Title: mrpl4 Large ribosomal subunit protein uL4m, Danio rerio [Q503X2]

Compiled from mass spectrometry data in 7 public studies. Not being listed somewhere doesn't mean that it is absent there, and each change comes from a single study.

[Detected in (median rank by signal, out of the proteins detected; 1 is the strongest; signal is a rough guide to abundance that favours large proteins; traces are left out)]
retina — #550 of 1300 (1 study)
PAC2 cells — #1600 of 6400 (1 study)
larval trunk — #2400 of 5700 (1 study)
embryo — #2800 of 7700 (1 study)
ventricle — #2600 of 5000 (1 study)
liver — #3200 of 5200 (1 study)
larva — #4000 of 6000 (1 study)

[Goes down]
zebrafish PAC2 embryonic cell line cultured cells; day 28 (late stationary phase) vs day 4 (early exponential phase): 1.6x (n=3)
zebrafish PAC2 embryonic cell line cultured cells; day 18 (early stationary phase) vs day 7 (mid-exponential phase): 1.6x (n=3)